## TSG101 – Tumor susceptibility 101 in Equus caballus

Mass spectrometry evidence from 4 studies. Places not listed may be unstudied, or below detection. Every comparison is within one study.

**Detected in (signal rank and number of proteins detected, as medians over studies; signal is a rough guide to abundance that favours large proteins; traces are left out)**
* left atrium; rank 1600 of 4500 (1 study)
* right atrium; rank 1600 of 4800 (1 study)
* right ventricle; rank 1600 of 4600 (1 study)
* left ventricle; rank 1700 of 4500 (1 study)
* articular cartilage; rank 1500 of 3000 (1 study)
* myofibroblasts; rank 1800 of 3200 (1 study)
* deep digital flexor tendon; rank 2300 of 3900 (1 study)
* common digital extensor tendon; rank 2300 of 3800 (1 study)
* superficial digital flexor tendon; rank 2600 of 4600 (1 study)